# H2BC12 – Histone H2B, Canis lupus

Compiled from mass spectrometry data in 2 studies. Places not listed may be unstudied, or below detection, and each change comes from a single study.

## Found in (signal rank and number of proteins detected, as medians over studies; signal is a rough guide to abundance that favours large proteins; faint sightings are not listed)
- mammary tumor	rank 170 of 2000 (1 study)
- SI-6 cells (Canis lupus familiaris with Influenza A virus)	rank 230 of 1300 (1 study)
- MDCK cells (Canis lupus familiaris with Influenza A virus)	rank 240 of 1300 (1 study)